== Homo sapiens IARS1 – Isoleucine--tRNA ligase, cytoplasmic (entries 1 to 294 of 1178) ==

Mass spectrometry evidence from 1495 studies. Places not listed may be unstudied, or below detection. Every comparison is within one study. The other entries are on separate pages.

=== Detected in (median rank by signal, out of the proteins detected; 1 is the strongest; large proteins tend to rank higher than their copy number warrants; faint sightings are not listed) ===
  prostate tumor orthograft (Homo sapiens with Mus musculus) [no. 38 of 3000 (1 study)]
  SNU-C5 cells (Homo sapiens with Escherichia coli) [no. 79 of 9100 (1 study)]
  SNU-C5 cells [no. 79 of 8000 (1 study)]
  NCI-H929 cells [no. 95 of 8500 (1 study)]
  low-grade serous ovarian cancer cells [no. 67 of 3400 (1 study)]
  cervical squamous cell carcinoma cells [no. 97 of 6300 (1 study)]
  SaOS-2 cells [no. 100 of 7000 (1 study)]
  stem cell-derived cerebral organoids [no. 94 of 5600 (1 study)]
  LS180 cells [no. 130 of 11000 (1 study)]
  mammary epithelial and breast cancer cell lines [no. 85 of 4300 (1 study)]
  UPMD2 cells [no. 82 of 3200 (1 study)]
  urothelial cells (Homo sapiens with BK polyomavirus) [no. 130 of 7500 (1 study)]
  urothelial cells [no. 130 of 7500 (1 study)]
  JJN-3 cells [no. 140 of 8400 (1 study)]
  SNU-423 cells [no. 120 of 6600 (1 study)]
  TEX cells [no. 130 of 6800 (1 study)]
  1BR3-hTERT cells [no. 130 of 7400 (1 study)]
  PSN1 cells [no. 150 of 8900 (1 study)]
  fibroblasts (Homo sapiens with human cytomegalovirus) [no. 130 of 6600 (1 study)]
  lymphoblastoid cells [no. 96 of 3600 (2 studies, 77 to 120)]
  mesangial cells [no. 130 of 6800 (1 study)]
  renal proximal tubular epithelial cells [no. 140 of 7500 (1 study)]
  OKF6/TERT1 cells [no. 110 of 4100 (1 study)]
  GSC456 glioblastoma stem cells [no. 140 of 7000 (1 study)]
  cultured cancer cells [no. 150 of 8300 (1 study)]
  renal proximal tubular epithelial cells (Homo sapiens with BK polyomavirus) [no. 150 of 7500 (1 study)]
  RERF-LC-KJ cells [no. 99 of 3300 (1 study)]
  HFFF-TERT fibroblasts (Homo sapiens with human cytomegalovirus) [no. 130 of 5800 (1 study)]
  1321N1 cells [no. 180 of 11000 (1 study)]
  MCF7 and T47D cells [no. 160 of 7400 (1 study)]
  A549 cells (Homo sapiens with Human adenovirus C serotype 5) [no. 140 of 5600 (1 study)]
  iPS cells [no. 110 of 3400 (5 studies, 82 to 390)]
  kidney tubular epithelial cells [no. 180 of 9200 (1 study)]
  Huh7 cells (Homo sapiens with SARS coronavirus) [no. 150 of 6500 (1 study)]
  A549-hACE2 cells [no. 160 of 6700 (1 study)]
  A549-hACE2 cells (Homo sapiens with Severe acute respiratory syndrome coronavirus 2) [no. 160 of 6700 (1 study)]
  MEL202 R625G-DEG cells [no. 170 of 7900 (1 study)]
  SW1463 cells [no. 180 of 8600 (1 study)]
  UPMM2 cells [no. 110 of 3000 (1 study)]
  A549 cells (Homo sapiens with Simian adenovirus Y25 with Severe acute respiratory syndrome coronavirus 2) [no. 160 of 6400 (1 study)]
  bone marrow stromal stem cells [no. 120 of 3700 (1 study)]
  K029A cells [no. 170 of 6600 (1 study)]
  HCCLM3 cells [no. 160 of 5800 (1 study)]
  A673 cells [no. 160 of 5900 (2 studies, 110 to 210)]
  HFFF-TERT fibroblasts (Homo sapiens with Human betaherpesvirus 5) [no. 180 of 7000 (2 studies, 140 to 210)]
  MDA-MB-231-LM2 cells [no. 160 of 5600 (1 study)]
  cancer cell lines [no. 180 of 6900 (2 studies, 160 to 200)]
  UPMM3 cells [no. 120 of 3200 (1 study)]
  TIG-3 cells [no. 180 of 6700 (1 study)]
  RC-K8 cells [no. 190 of 7800 (1 study)]
  urothelial tumoroids [no. 140 of 3800 (1 study)]
  Panc 10.05 cells [no. 160 of 5500 (1 study)]
  placenta barrier model [no. 190 of 7000 (1 study)]
  Ewing sarcoma xenograft tumors (Homo sapiens with Mus musculus) [no. 170 of 5600 (1 study)]
  SK-N-BE(2) cells (Homo sapiens with Human alphaherpesvirus 3) [no. 170 of 5600 (1 study)]
  cardiac microtissue [no. 130 of 3300 (1 study)]
  VM-Cub-1 cells [no. 110 of 2400 (1 study)]
  NCI-H660 cells [no. 220 of 9500 (1 study)]
  MKL-1 cells (Homo sapiens with Merkel cell polyomavirus) [no. 140 of 3900 (1 study)]
  D283 Med cells [no. 220 of 9600 (1 study)]
  ovarian clear cell carcinoma cells [no. 180 of 6100 (1 study)]
  HFFF2 cells (Homo sapiens with Human betaherpesvirus 5) [no. 190 of 6800 (1 study)]
  NCI-H1568 cells [no. 200 of 7200 (1 study)]
  KCNR cells [no. 220 of 8700 (1 study)]
  Mast97 cells [no. 220 of 8700 (1 study)]
  NB1 cells [no. 220 of 8300 (2 studies, 84 to 360)]
  bladder cancer cell lines [no. 170 of 4900 (1 study)]
  SCC13 cells [no. 160 of 4400 (1 study)]
  OECM-1 cells [no. 200 of 6700 (1 study)]
  Tig120 fibroblasts [no. 150 of 3500 (1 study)]
  RKO cells [no. 180 of 5200 (9 studies, middle half 180 to 220)]
  HFFF-TERT fibroblasts [no. 210 of 6900 (2 studies, 200 to 210)]
  coronary artery smooth muscle cells [no. 160 of 4000 (1 study)]
  CHP-212 cells [no. 110 of 1900 (1 study)]
  Kasumi-1 cells [no. 170 of 4500 (3 studies, 100 to 210)]
  OCI-Ly1 cells [no. 230 of 7900 (1 study)]
  Hep3B2.1-7 cells [no. 210 of 6600 (1 study)]
  LS1034 cells [no. 240 of 7900 (1 study)]
  HFFF-TERT fibroblasts (Homo sapiens with Vaccinia virus) [no. 230 of 6900 (2 studies, 220 to 230)]
  LM2 cells [no. 240 of 7400 (1 study)]
  MAST109 cells [no. 260 of 8700 (1 study)]
  MDA-MB-468 cells [no. 210 of 5600 (5 studies, 170 to 360)]
  A-498 cells [no. 200 of 5300 (2 studies, 120 to 280)]
  293T cells (Homo sapiens with Severe acute respiratory syndrome coronavirus 2) [no. 240 of 7600 (1 study)]
  KM12L4a cells [no. 210 of 5600 (1 study)]
  MRC-5 cells (Homo sapiens with Simian adenovirus Y25 with Severe acute respiratory syndrome coronavirus 2) [no. 220 of 5900 (1 study)]
  U1 cells (Homo sapiens with Human immunodeficiency virus 1) [no. 220 of 6400 (1 study)]
  meibomian gland carcinoma cells [no. 170 of 3800 (1 study)]
  293T cells [no. 210 of 5400 (2 studies, 180 to 230)]
  urothelial tumor cells [no. 170 of 3700 (1 study)]
  JeKo-1 cells [no. 210 of 5500 (1 study)]
  ERα-CALUX cells [no. 200 of 4700 (1 study)]
  Hs 578T cells [no. 220 of 5600 (2 studies, 200 to 240)]
  KBM-7 cells [no. 250 of 7500 (1 study)]
  HFFF2 cells [no. 240 of 6700 (1 study)]
  ACH-3P cells [no. 150 of 2600 (1 study)]
  SGBS preadipocytes [no. 150 of 2600 (1 study)]
  pericytes [no. 240 of 6500 (1 study)]
  iPSC-derived cardiac cells [no. 250 of 6800 (1 study)]
  NCH82 cells [no. 150 of 2600 (1 study)]
  iPSC-derived astrocytes (Homo sapiens with JC polyomavirus) [no. 260 of 7600 (1 study)]
  naive pluripotent stem cells [no. 200 of 4300 (1 study)]
  THP-1 cells (Homo sapiens with Semliki Forest virus) [no. 220 of 4900 (1 study)]
  RS4;11 cells [no. 240 of 5800 (1 study)]
  giant cell tumor of bone cells [no. 260 of 7000 (1 study)]
  MM6 cells [no. 240 of 5900 (1 study)]
  BxPC-3 cells [no. 180 of 3300 (3 studies, 180 to 370)]
  GP2d cells [no. 250 of 6200 (1 study)]
  iPSC-derived neural cells [no. 290 of 8300 (1 study)]
  PLB-985 cells [no. 240 of 5900 (1 study)]
  A549 cells (Homo sapiens with Influenza B virus) [no. 240 of 5300 (1 study)]
  iPSC-derived neuronal cells [no. 290 of 7600 (1 study)]
  Ewing sarcoma cells [no. 280 of 7300 (1 study)]
  enteroids [no. 260 of 6300 (1 study)]
  tumor pericytes [no. 250 of 5600 (1 study)]
  KG-1 cells [no. 260 of 6000 (1 study)]
  osteosarcoma cells [no. 280 of 7100 (1 study)]
  KG-1a cells [no. 260 of 6000 (1 study)]
  A549-ACE2 cells (Homo sapiens with Severe acute respiratory syndrome coronavirus 2) [no. 250 of 5700 (3 studies, 190 to 760)]
  A549-ACE2 cells [no. 250 of 5700 (3 studies, 180 to 750)]
  Huh7 cells (Homo sapiens with MERS coronavirus) [no. 280 of 6900 (1 study)]
  UMRC-2 cells [no. 170 of 2400 (1 study)]
  HL-60 cells [no. 230 of 4600 (6 studies, 91 to 1100)]
  Patu-T cells [no. 180 of 2800 (1 study)]
  SK-N-BE(2) cells [no. 280 of 6600 (2 studies, 180 to 380)]
  KMS-34 cells [no. 230 of 4700 (1 study)]
  ML-2 cells [no. 260 of 5800 (1 study)]
  B-ALL cells [no. 150 of 1800 (1 study)]
  OCI-AML2 cells [no. 250 of 5200 (2 studies, 200 to 300)]
  HEL92.1.7 cells [no. 260 of 5800 (1 study)]
  SCaBER cells [no. 260 of 5400 (1 study)]
  induced pluripotent stem cells [no. 290 of 7000 (20 studies, middle half 240 to 470)]
  embryonic stem cells [no. 300 of 7100 (6 studies, 160 to 770)]
  HFF-1 cells (Homo sapiens with Human betaherpesvirus 5) [no. 250 of 5100 (1 study)]
  fibroblasts (Homo sapiens with Murine respirovirus) [no. 300 of 7300 (1 study)]
  92-1 cells [no. 190 of 2900 (1 study)]
  differentiated neural progenitor cells [no. 280 of 5900 (1 study)]
  myospheres [no. 180 of 2500 (1 study)]
  A549 cells (Homo sapiens with Influenza A virus) [no. 310 of 7100 (4 studies, 240 to 730)]
  UT-7 cells [no. 280 of 5900 (1 study)]
  lentoid bodies [no. 340 of 8700 (1 study)]
  HLE-B3 cells [no. 250 of 4600 (1 study)]
  WM239A cells [no. 310 of 7200 (1 study)]
  Mono-Mac-6 cells [no. 280 of 6000 (1 study)]
  22Rv1 cells [no. 260 of 5100 (9 studies, middle half 230 to 600)]
  H1792 cells [no. 200 of 2900 (1 study)]
  BT-549 cells [no. 290 of 5900 (4 studies, 88 to 690)]
  U-87 MG cells [no. 270 of 5200 (4 studies, 130 to 530)]
  H460 cells [no. 260 of 4800 (2 studies, 210 to 310)]
  Flp-In T-REx 293 cells [no. 340 of 8300 (1 study)]
  LUHMES cells [no. 260 of 4700 (2 studies, 170 to 350)]
  A2780 cells [no. 300 of 6100 (4 studies, 260 to 840)]
  SUM159PT cells [no. 290 of 5600 (5 studies, 140 to 640)]
  LNCaP cells [no. 270 of 5000 (8 studies, middle half 160 to 340)]
  WaGa cells (Homo sapiens with Merkel cell polyomavirus) [no. 250 of 4200 (1 study)]
  OV81.2 cells [no. 330 of 7200 (1 study)]
  patient-derived tumoroids [no. 320 of 6600 (1 study)]
  liver sinusoidal endothelial cells [no. 320 of 6800 (1 study)]
  OCI-AML5 cells [no. 300 of 5900 (1 study)]
  LNCaP-abl cells [no. 170 of 1900 (1 study)]
  fibroblasts (Homo sapiens with Human betaherpesvirus 5) [no. 330 of 6900 (1 study)]
  OVCAR-8 cells [no. 310 of 6000 (3 studies, 300 to 1100)]
  hTERT RPE-1 cells [no. 340 of 7100 (3 studies, 160 to 620)]
  Expi293F cells [no. 230 of 3400 (1 study)]
  N/TERT keratinocytes [no. 280 of 4700 (1 study)]
  BT-474 cells [no. 310 of 5800 (4 studies, 120 to 510)]
  ME-1 cells [no. 310 of 5800 (1 study)]
  U937 cells [no. 300 of 5400 (6 studies, 200 to 1300)]
  UM-UC-3 cells [no. 270 of 4100 (2 studies, 170 to 360)]
  DU145 cells [no. 330 of 6200 (2 studies, 300 to 350)]
  mammary xenograft tumor (Homo sapiens with Mus musculus) [no. 380 of 8100 (1 study)]
  SIG-M5 cells [no. 320 of 5800 (1 study)]
  HEK293A cells [no. 280 of 4400 (1 study)]
  LNCaP AI cells [no. 350 of 6700 (1 study)]
  THP-1 macrophages (Homo sapiens with Vaccinia virus) [no. 360 of 7200 (1 study)]
  DKFZ-BT40 cells [no. 320 of 5600 (1 study)]
  HEK293 Flp-In cells [no. 390 of 8400 (1 study)]
  iPSC-derived myoblasts [no. 320 of 5700 (1 study)]
  NCI-H292 cells [no. 190 of 2000 (1 study)]
  hepatic stellate cells [no. 340 of 6400 (1 study)]
  C-28/I2 cells [no. 260 of 3800 (1 study)]
  acute myeloid leukemia cells [no. 280 of 4300 (1 study)]
  NCI-H1975 cells [no. 320 of 5500 (2 studies, 180 to 450)]
  mesenchymal stem cells [no. 300 of 4800 (4 studies, 130 to 500)]
  KM12 cells [no. 320 of 5500 (2 studies, 310 to 330)]
  HaCaT cells (Homo sapiens with Human alphaherpesvirus 1) [no. 330 of 5800 (1 study)]
  U2OS cells [no. 300 of 4800 (20 studies, middle half 170 to 500)]
  HCT116 cells [no. 320 of 5300 (33 studies, middle half 190 to 440)]
  hESC-derived organoids [no. 370 of 7200 (1 study)]
  SD-1 cells [no. 330 of 5700 (1 study)]
  CCRF-CEM cells [no. 270 of 3600 (1 study)]
  MV4-11 cells [no. 360 of 6300 (6 studies, 200 to 860)]
  GAMG cells [no. 380 of 7000 (2 studies, 360 to 400)]
  gastric cancer cell lines [no. 390 of 7500 (1 study)]
  K562 cells [no. 340 of 5800 (23 studies, middle half 210 to 440)]
  cancer-associated fibroblasts [no. 370 of 6700 (2 studies, 160 to 580)]
  Ramos cells [no. 300 of 4500 (5 studies, 120 to 570)]
  HPNE cells [no. 320 of 4900 (1 study)]
  HEK293T cells [no. 320 of 5100 (48 studies, middle half 180 to 490)]
  retinal pigment epithelium [no. 390 of 7100 (1 study)]
  A375 cells [no. 340 of 5600 (16 studies, middle half 310 to 440)]
  NCI-H838 cells [no. 260 of 3100 (1 study)]
  SW1990 cells [no. 390 of 7000 (1 study)]
  SW48 cells [no. 270 of 3400 (1 study)]
  HD-MB03 cells [no. 310 of 4300 (2 studies, 250 to 370)]
  olfactory neuroepithelial cells [no. 250 of 2900 (1 study)]
  dermal microvascular endothelial cells [no. 380 of 6700 (2 studies, 120 to 650)]
  LOUCY cells [no. 280 of 3600 (1 study)]
  MOLT-4 cells [no. 350 of 5600 (2 studies, 280 to 430)]
  H4 neuroglioma cells [no. 280 of 3500 (1 study)]
  RD cells (Homo sapiens with Enterovirus A71) [no. 240 of 2600 (1 study)]
  SEM cells [no. 430 of 8100 (1 study)]
  OCI-AML3 cells [no. 310 of 4300 (3 studies, 240 to 820)]
  T-ALL cells [no. 330 of 4800 (2 studies, 230 to 430)]
  MIA PaCa-2 cells [no. 340 of 5100 (13 studies, middle half 250 to 510)]
  BT12 cells [no. 230 of 2400 (1 study)]
  QBI-293 cells [no. 400 of 7000 (1 study)]
  DKFZ-BT66 cells [no. 370 of 5700 (1 study)]
  Burkitt lymphoma tumor [no. 340 of 4900 (1 study)]
  MOLT-16 cells [no. 280 of 3400 (1 study)]
  BJ-5ta cells [no. 390 of 6400 (1 study)]
  iPSC-derived retinal pigment epithelium [no. 420 of 7600 (1 study)]
  T-REx-293 cells [no. 410 of 7100 (2 studies, 290 to 540)]
  Jurkat cells [no. 380 of 5900 (18 studies, middle half 240 to 560)]
  A549 cells [no. 390 of 6200 (33 studies, middle half 240 to 490)]
  DAOY cells [no. 380 of 5900 (2 studies, 310 to 450)]
  EGI-1 cells [no. 380 of 5800 (1 study)]
  RD cells [no. 440 of 7700 (2 studies, 420 to 450)]
  adrenal gland [no. 400 of 6300 (3 studies, 380 to 1200)]
  COR-L24 cells [no. 460 of 8500 (1 study)]
  P12-ICHIKAWA cells [no. 290 of 3300 (1 study)]
  hepatic progenitor cells [no. 290 of 3400 (1 study)]
  bone marrow plasma cells [no. 350 of 4900 (2 studies, 200 to 510)]
  Huh7 cells (Homo sapiens with Severe acute respiratory syndrome coronavirus 2) [no. 380 of 5900 (2 studies, 150 to 620)]
  HPB-ALL cells [no. 290 of 3200 (1 study)]
  H1299 cells [no. 430 of 7300 (3 studies, 320 to 860)]
  MCF10A cells [no. 300 of 3400 (11 studies, middle half 240 to 670)]
  dental pulp stem cells [no. 330 of 4400 (1 study)]
  ACHN cells [no. 300 of 3400 (1 study)]
  intestinal epithelial cell monolayers [no. 380 of 5500 (1 study)]
  EA.hy926 cells [no. 450 of 7900 (2 studies, 430 to 480)]
  HepAD38 cells [no. 340 of 4400 (1 study)]
  LS174T cells [no. 350 of 4700 (2 studies, 260 to 450)]
  H1688 cells [no. 240 of 2200 (1 study)]
  embryoid bodies [no. 440 of 7200 (1 study)]
  PL45 cells [no. 260 of 2500 (1 study)]
  pancreatic cancer cells [no. 410 of 6300 (3 studies, 240 to 670)]
  ALL-SIL cells [no. 300 of 3300 (1 study)]
  synovial fibroblasts [no. 400 of 6000 (1 study)]
  PeTa cells [no. 320 of 3700 (1 study)]
  SH-SY5Y cells [no. 440 of 7100 (15 studies, middle half 250 to 640)]
  bone marrow stromal cells [no. 280 of 2800 (2 studies, 200 to 360)]
  SeAx cells [no. 310 of 3500 (1 study)]
  glioma stem cells [no. 450 of 7000 (3 studies, 260 to 650)]
  NB4 cells [no. 380 of 4900 (2 studies, 360 to 390)]
  colorectal cancer organoids [no. 360 of 4600 (4 studies, 150 to 980)]
  anterior lens capsule [no. 400 of 5500 (1 study)]
  BT-20 cells [no. 420 of 6000 (2 studies, 310 to 530)]
  imBMEP-A cells [no. 320 of 3500 (1 study)]
  stem cell-derived cardiomyocyte aggregates [no. 340 of 4000 (1 study)]
  H441 cells [no. 470 of 7600 (3 studies, 430 to 1400)]
  H1975 cells [no. 300 of 3000 (1 study)]
  OPM-2 cells [no. 490 of 8100 (1 study)]
  fibroblasts [no. 410 of 5700 (6 studies, 160 to 930)]
  PC-3 and PC-3M cells [no. 280 of 2600 (1 study)]
  internal thoracic artery endothelial cells [no. 300 of 3000 (1 study)]
  iPSC-derived neurons [no. 460 of 6900 (5 studies, 230 to 560)]
  brain microvascular endothelial cells [no. 400 of 5300 (3 studies, 370 to 560)]
  BT40 cells [no. 380 of 4600 (1 study)]
  bone marrow-derived mesenchymal stromal cells [no. 140 of 650 (1 study)]
  MelJuSo cells [no. 390 of 5000 (2 studies, 210 to 570)]
  colon cancer cells [no. 430 of 6100 (1 study)]
  DLD-1 cells [no. 340 of 3800 (9 studies, middle half 300 to 410)]
  MRC-5 cells [no. 330 of 3500 (3 studies, 240 to 360)]
  HEK293 cells [no. 410 of 5500 (52 studies, middle half 260 to 610)]
  Huh1 cells [no. 430 of 5900 (2 studies, 110 to 740)]
  SKM-1 cells [no. 430 of 6000 (1 study)]
  HPAC cells [no. 270 of 2400 (3 studies, 270 to 390)]
  bone marrow mesenchymal stromal cells [no. 390 of 4800 (2 studies, 200 to 570)]
  skeletal muscle myotubes [no. 330 of 3400 (2 studies, 130 to 530)]
  T47D cells [no. 370 of 4300 (8 studies, middle half 280 to 540)]
  KGN cells [no. 360 of 4100 (3 studies, 350 to 700)]
  valve interstitial cells [no. 490 of 7600 (1 study)]
  MOLM-13 cells [no. 390 of 4800 (4 studies, 220 to 1000)]
  granulosa cells [no. 360 of 4000 (4 studies, 190 to 800)]
  AsPC-1 cells [no. 360 of 4000 (3 studies, 240 to 360)]
  HAP1 cells [no. 480 of 7000 (12 studies, middle half 230 to 590)]
  trophectoderm stem cells [no. 310 of 3000 (1 study)]
  MDA-MB-231 cells [no. 370 of 4100 (40 studies, middle half 250 to 630)]
  Flp-In 293 cells [no. 500 of 7700 (1 study)]
  SKOV3-IP1 cells [no. 450 of 6300 (1 study)]
  pleura [no. 420 of 5500 (1 study)]
  SW480 cells [no. 460 of 6500 (9 studies, middle half 370 to 640)]
  SK-MEL-28 cells [no. 480 of 7000 (2 studies, 240 to 720)]